Title: YFP-RH3 interactors in Arabidopsis thaliana leaves after Pseudomonas syringae DC3000 hrcC- inoculation (rows 1–204 of 1229)

RH3 is a DEAD-box RNA helicase of Arabidopsis with a zinc finger domain that the study reports binds ubiquitin and contributes to immune activation. Leaves of adult plants expressing YFP-tagged RH3 and of control plants lacking the bait were inoculated with Pseudomonas syringae pv. tomato DC3000 hrcC-, a strain that cannot inject type III effectors and so triggers only pattern-triggered immunity. Eight hours later, proteins were pulled down with anti-GFP beads and compared between bait and control plants.

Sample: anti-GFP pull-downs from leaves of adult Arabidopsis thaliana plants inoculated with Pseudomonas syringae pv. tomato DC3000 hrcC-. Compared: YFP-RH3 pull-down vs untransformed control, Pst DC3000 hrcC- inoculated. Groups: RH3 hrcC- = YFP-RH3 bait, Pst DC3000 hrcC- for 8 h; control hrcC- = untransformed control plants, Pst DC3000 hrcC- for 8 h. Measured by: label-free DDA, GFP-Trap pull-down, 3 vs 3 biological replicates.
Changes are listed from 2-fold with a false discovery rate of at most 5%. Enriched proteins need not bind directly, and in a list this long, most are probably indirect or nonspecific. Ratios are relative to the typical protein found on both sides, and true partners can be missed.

Of 3508 proteins tested, 1229 were enriched.

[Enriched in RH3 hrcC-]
Gene name	Accession	Protein	Fold	Consistent replicates	q
RH3	Q8L7S8	DEAD-box ATP-dependent RNA helicase 3, chloroplastic	76×	3/3	3e-05
RPS20	Q9ASV6	Small ribosomal subunit protein bS20c	13×	3/3	2e-05
rps8	P56801	Small ribosomal subunit protein uS8c	13×	3/3	2e-05
BZIP16	Q501B2	bZIP transcription factor 16	11×	3/3	0.01
CLMP1	O48802	Protein CLMP1	11×	3/3	0.0002
rps11	P56802	Small ribosomal subunit protein uS11c	10×	3/3	2e-05
rpoC1	P56763	DNA-directed RNA polymerase subunit beta'	9.5×	3/3	0.0003
rps7-A	P61841	Small ribosomal subunit protein uS7cz/uS7cy	9.2×	3/3	2e-05
HPCA1	Q8GZ99	Leucine-rich repeat receptor protein kinase HPCA1	9.1×	3/3	3e-05
SPS1	Q94BT0	Sucrose-phosphate synthase 1	8.1×	3/3	2e-05
ACT5	Q8RYC2	Putative actin-5	8×	3/3	2e-05
LECRK41	O80939	L-type lectin-domain containing receptor kinase IV.1	7.9×	3/3	2e-05
rpoB	P50546	DNA-directed RNA polymerase subunit beta	7.8×	3/3	0.0006
At1g33290	A0A1P8AQI6	P-loop containing nucleoside triphosphate hydrolases superfamily protein	7.6×	3/3	0.0002
APF2	Q9LNJ3	Aspartyl protease family protein 2	7.6×	3/3	0.0001
RPS8A	Q93VG5	Small ribosomal subunit protein eS8z	7.5×	3/3	2e-05
TUBB7	P29515	Tubulin beta-7 chain	7.4×	3/3	2e-05
rpoA	P56762	DNA-directed RNA polymerase subunit alpha	7.4×	3/3	7e-05
At4g27700	Q94A65	Rhodanese-like domain-containing protein 14, chloroplastic	7.3×	3/3	0.004
CRK40	Q9SYS3	Cysteine-rich receptor-like protein kinase 40	7.3×	3/3	0.0007
RPS9	Q9XJ27	Small ribosomal subunit protein uS9c	7.2×	3/3	0.0002
RPL34B	Q9FE65	Large ribosomal subunit protein eL34y	7×	3/3	0.0003
TIF3C1	O49160	Eukaryotic translation initiation factor 3 subunit C	7×	3/3	2e-05
CITRX	Q9M7X9	Thioredoxin-like protein CITRX, chloroplastic	6.9×	3/3	0.001
RPL10A	Q93VT9	Large ribosomal subunit protein uL16z	6.8×	3/3	5e-05
RPS31	O80439	Small ribosomal subunit protein bTHXc	6.6×	3/3	0.0008
RPL37B	Q43292	Large ribosomal subunit protein eL37y	6.6×	3/3	3e-05
TUBB8	P29516	Tubulin beta-8 chain	6.5×	3/3	6e-05
SPP2	Q9SJ66	Probable sucrose-phosphatase 2	6.5×	3/3	2e-05
rps4	P56799	Small ribosomal subunit protein uS4c	6.4×	3/3	2e-05
SEC6	Q94AI6	Exocyst complex component SEC6	6.3×	3/3	2e-05
rpoC2	P56764	DNA-directed RNA polymerase subunit beta''	6.3×	3/3	6e-05
DRP1B	Q84XF3	Phragmoplastin DRP1B	6.1×	3/3	0.002
RPS16B	Q9M8X9	Small ribosomal subunit protein uS9y	6×	3/3	5e-05
TIF3E1	Q9C5Z3	Eukaryotic translation initiation factor 3 subunit E	6×	3/3	0.0004
MIK2	Q8VZG8	MDIS1-interacting receptor like kinase 2	6×	3/3	0.0001
RLM3	Q9FT77	Disease resistance protein RLM3	5.9×	3/3	0.005
FLN1	Q9M394	Fructokinase-like 1, chloroplastic	5.8×	3/3	0.0009
RPS14B	Q9CAX6	Small ribosomal subunit protein uS11y	5.7×	3/3	0.0001
RPS13	P42732	Small ribosomal subunit protein uS13c	5.7×	3/3	3e-05
PTAC10	F4JF21	Protein PLASTID TRANSCRIPTIONALLY ACTIVE 10	5.7×	3/3	0.0001
MKK4	O80397	Mitogen-activated protein kinase kinase 4	5.6×	3/3	0.0006
RPT4B	Q9MAK9	26S proteasome regulatory subunit S10B homolog B	5.5×	3/3	2e-05
TUBA1	P11139	Tubulin alpha-1 chain	5.4×	3/3	0.0002
VPS41	P93043	Vacuolar protein sorting-associated protein 41 homolog	5.4×	3/3	0.02
RPS18A	P34788	Small ribosomal subunit protein uS13z/uS13y/uS13x	5.4×	3/3	0.0003
RPS16C	Q42340	Small ribosomal subunit protein uS9x	5.4×	3/3	3e-05
ndhM	Q2V2S7	NAD(P)H-quinone oxidoreductase subunit M, chloroplastic	5.4×	3/3	0.0001
GAL1	Q9SEE5	Galactokinase	5.3×	3/3	0.0004
rps3	P56798	Small ribosomal subunit protein uS3c	5.3×	3/3	3e-05
rps12-A	P62126	Small ribosomal subunit protein uS12cz/uS12cy	5.2×	3/3	2e-05
PTAC6	Q9XI19	PLASTID TRANSCRIPTIONALLY ACTIVE protein 6, chloroplastic	5.2×	3/3	3e-05
TUBB2	Q56YW9	Tubulin beta-2 chain	5.1×	3/3	4e-05
RPT1A	Q9SSB5	26S proteasome regulatory subunit 7 homolog A	5.1×	3/3	2e-05
RPS13A/RPS13B	P59223	Small ribosomal subunit protein uS15z	5×	3/3	2e-05
RPT4A	Q9SEI3	26S proteasome regulatory subunit 10B homolog A	5×	3/3	0.0002
P5CSA	P54887	Delta-1-pyrroline-5-carboxylate synthase A	5×	3/3	9e-05
RPS17	P16180	Small ribosomal subunit protein uS17c	5×	3/3	9e-05
PBL3	O49840	Probable serine/threonine-protein kinase PBL3	5×	3/3	0.0008
RPT2A	Q9SZD4	26S proteasome regulatory subunit 4 homolog A	5×	3/3	5e-05
atpE	P09468	ATP synthase epsilon chain, chloroplastic	4.9×	3/3	6e-05
RPS11A	P16181	Small ribosomal subunit protein uS17z	4.9×	3/3	2e-05
HSP70-1	P22953	Heat shock 70 kDa protein 1	4.8×	3/3	0.0001
PTAC12	F4IHY7	Protein PLASTID TRANSCRIPTIONALLY ACTIVE 12, chloroplastic	4.8×	3/3	2e-05
RPL17	Q9M385	Large ribosomal subunit protein bL17c	4.8×	3/3	2e-05
rpl22	P56795	Large ribosomal subunit protein uL22c	4.7×	3/3	7e-05
PHOT1	O48963	Phototropin-1	4.7×	3/3	3e-05
RPS2C	P49688	Small ribosomal subunit protein uS5x	4.7×	3/3	4e-05
TMK4	Q9LK43	Receptor-like kinase TMK4	4.7×	3/3	0.03
RPS11C	P42733	Small ribosomal subunit protein uS17x	4.7×	3/3	0.0008
rpl23-A	P61845	Large ribosomal subunit protein uL23cz/uL23cy	4.6×	3/3	0.0007
SKD1	Q9ZNT0	Protein SUPPRESSOR OF K(+) TRANSPORT GROWTH DEFECT 1	4.6×	3/3	0.0001
FKFBP	Q9MB58	6-phosphofructo-2-kinase/fructose-2,6-bisphosphatase	4.5×	3/3	3e-05
CHC1	Q0WNJ6	Clathrin heavy chain 1	4.4×	3/3	3e-05
ndhU	Q84VQ4	NAD(P)H-quinone oxidoreductase subunit U, chloroplastic	4.4×	3/3	3e-05
TIF3B1	Q9C5Z1	Eukaryotic translation initiation factor 3 subunit B	4.3×	3/3	0.001
rps2	P56797	Small ribosomal subunit protein uS2c	4.3×	3/3	0.0001
CSP41B	Q9SA52	Chloroplast stem-loop binding protein of 41 kDa b, chloroplastic	4.2×	3/3	6e-05
RPT6A	Q9C5U3	26S proteasome regulatory subunit 8 homolog A	4.2×	3/3	3e-05
RPS3A	Q9SIP7	Small ribosomal subunit protein uS3z	4.2×	3/3	3e-05
CPN60	P29197	Chaperonin CPN60, mitochondrial	4.2×	3/3	3e-05
RPL19A	Q9SRX2	Large ribosomal subunit protein eL19x	4.2×	3/3	6e-05
PTAC14	Q84JF5	Protein PLASTID TRANSCRIPTIONALLY ACTIVE 14	4.2×	3/3	0.0001
RH7	Q39189	DEAD-box ATP-dependent RNA helicase 7	4.2×	3/3	8e-05
RPS26A	P49206	Small ribosomal subunit protein eS26y	4.2×	3/3	0.0004
RPS6B	P51430	Small ribosomal subunit protein eS6y	4.2×	3/3	3e-05
CHC2	Q0WLB5	Clathrin heavy chain 2	4.1×	3/3	3e-05
TASH3	F4IL68	SH3 domain-containing protein	4.1×	3/3	0.0007
VHA-H	Q9LX65	V-type proton ATPase subunit H	4.1×	3/3	0.0002
T8B10_80	Q9M217	At3g60420	4.1×	3/3	0.004
rpl2-A	P56791	Large ribosomal subunit protein uL2cz/uL2cy	4×	3/3	4e-05
TIF3I1	Q38884	Eukaryotic translation initiation factor 3 subunit I	4×	3/3	2e-05
RPS5B	P51427	Small ribosomal subunit protein uS7y	3.9×	3/3	0.0002
rpl16	P56793	Large ribosomal subunit protein uL16c	3.9×	3/3	0.0002
ILA	A0A1P8AT97	ILITYHIA	3.9×	3/3	0.0001
RPS1	Q93VC7	Small ribosomal subunit protein bS1c	3.9×	3/3	3e-05
RPS3AA	Q9CAV0	Small ribosomal subunit protein eS1z	3.9×	3/3	5e-05
PIP1-3	Q08733	Aquaporin PIP1-3	3.9×	3/3	0.001
RPL13B	P41127	Large ribosomal subunit protein eL13z	3.8×	3/3	0.0002
TIF3A1	Q9LD55	Eukaryotic translation initiation factor 3 subunit A	3.8×	3/3	0.0002
SEC31B	F4J110	Transducin family protein / WD-40 repeat family protein	3.8×	3/3	3e-05
CRK22	Q6NQ87	Cysteine-rich receptor-like protein kinase 22	3.8×	3/3	0.0005

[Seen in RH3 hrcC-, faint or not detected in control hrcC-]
Gene name	Accession	Description	Replicates detected
ASPG1	Q9LS40	Protein ASPARTIC PROTEASE IN GUARD CELL 1	3/3
At1g65220	Q93ZY6	ARM repeat superfamily protein	3/3
At5g17510	Q9LF51	Glutamine-rich protein	3/3
rpl20	P56794	Large ribosomal subunit protein bL20c	3/3
T1N24.22	Q9XGZ2	Kinase family with leucine-rich repeat domain-containing protein	3/3
PUB2	Q5XEZ8	U-box domain-containing protein 2	3/3
PSAK	Q9SUI5	Photosystem I reaction center subunit psaK, chloroplastic	3/3
RPS24B	Q8LC83	Small ribosomal subunit protein eS24y	3/3
APC7	Q8VY89	Anaphase-promoting complex subunit 7	3/3
At4g38760	F4JUG3	Nucleoporin (DUF3414)	3/3
At1g01800	Q94K30	AT1G01800 protein	3/3
CRK11	Q9ZP16	Cysteine-rich receptor-like protein kinase 11	3/3
EMB3142	A0A1P8BGY9	Nuclear pore complex protein (DUF3414)	3/3
At4g04180	A0A1P8B7N0	P-loop containing nucleoside triphosphate hydrolases superfamily protein	3/3
At3g06950	A1A6J3	tRNA pseudouridine synthase	3/3
IQD23	Q9FIT1	Protein IQ-DOMAIN 23	3/3
SCL5	Q8H125	Scarecrow-like protein 5	3/3
SMD3A	Q9S7E6	Small nuclear ribonucleoprotein SmD3a	3/3
At1g36730	Q9C8F1	Probable eukaryotic translation initiation factor 5-1	3/3
SCAR2	Q5XPJ9	Protein SCAR2	3/3
At1g01440	Q6NQ63	At1g01440	3/3
At4g01330	F4JI10	non-specific serine/threonine protein kinase	3/3
At4g31480	Q9SV21	Coatomer subunit beta-1	3/3
NAP1;2	Q9ZUP3	Nucleosome assembly protein 1;2	3/3
RH51	Q9LIH9	DEAD-box ATP-dependent RNA helicase 51	3/3
U2AF35B	Q9FMY5	Splicing factor U2af small subunit B	3/3
At3g20170	Q9LJY1	ARM repeat superfamily protein	3/3
At4g30825	O65567	Pentatricopeptide repeat-containing protein At4g30825, chloroplastic	3/3
LOTR1	Q9FG96	AT5g50150/MPF21_17	3/3
At3g07300	B3H7H1	Translation initiation factor eIF2B subunit beta	3/3
MKK5	Q8RXG3	Mitogen-activated protein kinase kinase 5	3/3
At4g17560	Q8W463	Large ribosomal subunit protein bL19cz	3/3
RTNLB1	Q9SUR3	Reticulon-like protein B1	3/3
RPL10AB	P59230	Large ribosomal subunit protein uL1y	3/3
At5g18500	Q8LEB6	Probable receptor-like protein kinase At5g18500	3/3
At1g31540	F4I9F1	ADP-ribosyl cyclase/cyclic ADP-ribose hydrolase	3/3
PLL5	Q9LQN6	Probable protein phosphatase 2C 4	3/3
APC3	Q9LY28	Calcium-dependent mitochondrial ATP-magnesium/phosphate carrier protein 3	3/3
PTAC7	Q8VZV9	Protein PLASTID TRANSCRIPTIONALLY ACTIVE 7	3/3
MUF8.3	Q9LSX5	ADP-ribosyl cyclase/cyclic ADP-ribose hydrolase	3/3
SIK1	O24527	Serine/threonine-protein kinase 1	3/3
RPP8	Q8W4J9	Disease resistance protein RPP8	3/3
At4g17270	Q9M0M4	Putative MO25-like protein At4g17270	3/3
At3g21540	Q9LVF2	Transducin family protein / WD-40 repeat family protein	3/3
SSL7	Q9SD04	Protein STRICTOSIDINE SYNTHASE-LIKE 7	3/3
At5g25940	Q9XGZ3	Nodulin-like protein	3/3
LRK10L-2.5	F4HQ20	LEAF RUST 10 DISEASE-RESISTANCE LOCUS RECEPTOR-LIKE PROTEIN KINASE-like 2.5	3/3
ATERDJ2B	A0A1P8B5T4	DnaJ / Sec63 Brl domains-containing protein	3/3
LAZ5	O48573	Disease resistance protein LAZ5	3/3
At2g32450	Q8S8L9	Uncharacterized TPR repeat-containing protein At2g32450	3/3
TBL39	Q9SIN2	Protein trichome birefringence-like 39	3/3
CDC25	Q8GY31	Dual specificity phosphatase Cdc25	3/3
MASP1	Q8GUJ5	At4g03260	3/3
IOS1	Q9C8I6	LRR receptor-like serine/threonine-protein kinase IOS1	3/3
TUBG2	P38558	Tubulin gamma-2 chain	3/3
UBP8	Q9C585	Ubiquitin carboxyl-terminal hydrolase 8	3/3
At1g73180	Q9CAT3	Eukaryotic translation initiation factor 2A	3/3
VLG	Q6NQN8	Protein VACUOLELESS GAMETOPHYTES	3/3
MAC12.8	F4K5E0	Nuclear factor kappa-B-binding protein	3/3
SEC15B	F4JHH5	Exocyst complex component SEC15B	3/3
RPS2D	Q9SCM3	Small ribosomal subunit protein uS5w	3/3
AHA2	P19456	ATPase 2, plasma membrane-type	3/3
PDX2	Q8LAD0	Probable pyridoxal 5'-phosphate synthase subunit PDX2	3/3
SR1IP1	Q66GP0	BTB/POZ domain-containing protein SR1IP1	3/3
CRCK2	Q8VZJ9	Calmodulin-binding receptor-like cytoplasmic kinase 2	3/3
At2g44210	B9DGK6	AT2G44210 protein	3/3
EMB1441	Q9LTX7	Gb|AAF56406.1	3/3
EXO84B	F4K7F5	Exocyst complex component 84B	3/3
FTSHI3	Q9M895	Probable inactive ATP-dependent zinc metalloprotease FTSHI 3, chloroplastic	3/3
VPS11	Q9SJ40	Vacuolar protein-sorting-associated protein 11 homolog	3/3
At3g18640	Q9LIH5	Zinc finger CCCH domain-containing protein 38	3/3
VIII-A	F4I507	Myosin-3	3/3
CKB4	O80507	Putative casein kinase II subunit beta-4	3/3
ORP1D	Q9SAF0	Oxysterol-binding protein-related protein 1D	3/3
VPS18	F4IDS7	Vacuolar sorting protein 18	3/3
SFH7	Q9SIW3	Phosphatidylinositol/phosphatidylcholine transfer protein SFH7	3/3
WAK2	Q9LMP1	Wall-associated receptor kinase 2	3/3
At1g51820	C0LGG3	Probable LRR receptor-like serine/threonine-protein kinase At1g51820	3/3
PAT2	F4IWW1	AP-3 complex subunit beta	3/3
rps14	P56804	Small ribosomal subunit protein uS14c	3/3
APUM3	Q9ZW02	Pumilio homolog 3	3/3
FSD2	Q9LU64	Superoxide dismutase [Fe] 2, chloroplastic	3/3
CTPS3	A0A1P8B6F9	CTP synthase	3/3
EMB1865	Q9LS51	CRS1 / YhbY (CRM) domain-containing protein	3/3
ROPGAP7	Q8RWQ4	Rho GTPase-activating protein 7	3/3
SDF2	Q93ZE8	Stromal cell-derived factor 2-like protein	3/3
RAP	Q8VZE7	RAP domain-containing protein, chloroplastic	3/3
AN	O23702	C-terminal binding protein AN	3/3
MRF3	Q8W4Q4	MA3 DOMAIN-CONTAINING TRANSLATION REGULATORY FACTOR 3	3/3
RPL32A	P49211	Large ribosomal subunit protein eL32z	3/3
At1g65070	A0A1P8AMZ6	DNA mismatch repair protein MutS, type 2	3/3
F22O6_120	Q9SVD1	At3g52500	3/3
CNGC20	Q9LD37	Probable cyclic nucleotide-gated ion channel 20, chloroplastic	3/3
PDV2	Q9XII1	Plastid division protein PDV2	3/3
FHA2	Q9SFV2	FHA domain-containing protein FHA2	3/3
At3g59020	F4J738	Importin beta-like SAD2 homolog	3/3
At1g50380	A0A1P8ATN7	Prolyl endopeptidase	3/3
NOL	Q8LEU3	Chlorophyll(ide) b reductase NOL, chloroplastic	3/3
ADT1	Q9SA96	Arogenate dehydratase/prephenate dehydratase 1, chloroplastic	3/3
ATRPAC42	Q9C6C2	DNA-directed RNA polymerase family protein	3/3
At5g52410	A0A1R7T3E3	Oxidoreductase/transition metal ion-binding protein	3/3
RPP1	F4J339	Probable disease resistance protein RPP1	3/3

Many plastid ribosomal proteins (bS20c, uS8c, uS11c, uS7c) and subunits of the plastid-encoded RNA polymerase (rpoC1, rpoB, rpoA) co-purify with RH3, consistent with its role in chloroplast RNA metabolism. Several receptor kinases such as HPCA1, CRK40 and LecRK-IV.1 are also enriched. Since the control carries no bait, abundant sticky proteins like tubulins and actin can still appear enriched and need not be true partners.